Gallus gallus puromycin-sensitive aminopeptidase (XP_015154960.2)

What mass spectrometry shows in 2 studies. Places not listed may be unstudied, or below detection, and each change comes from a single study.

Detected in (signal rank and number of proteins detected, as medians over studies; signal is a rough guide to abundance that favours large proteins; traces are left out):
* DF-1 cells [rank 130 of 2800 (1 study)]
* egg tooth [rank 94 of 1400 (1 study)]
* DF-1 cells (Gallus gallus with Infectious bursal disease virus) [rank 150 of 2900 (1 study)]
* upper beak epithelium [rank 120 of 1500 (1 study)]